== CHLRE_01g028650v5 Aminoglycoside phosphotransferase domain-containing protein, Chlamydomonas reinhardtii ==

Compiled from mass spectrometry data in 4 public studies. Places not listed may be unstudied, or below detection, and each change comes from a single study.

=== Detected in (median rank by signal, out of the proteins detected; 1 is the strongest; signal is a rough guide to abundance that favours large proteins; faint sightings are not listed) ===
- cultured cells; #2900 of 8300 (2 studies, 1900 to 3900)

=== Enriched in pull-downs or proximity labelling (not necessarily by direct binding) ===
- HA-tagged uL5 pull-down (chloramphenicol) vs untagged control pull-down, in anti-HA pull-downs from Chlamydomonas reinhardtii cells: quantified only in uL5 chloramphenicol (n=3)

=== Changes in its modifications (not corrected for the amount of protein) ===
- S64 phosphorylation (CHLRE_01g028650v5): high light for 24 h vs normal light, in Chlamydomonas reinhardtii cells grown photoautotrophically in TP medium (strains CC-124, CC-125 and CC-4375 IFT46::YFP): 1.9-fold higher (n=12)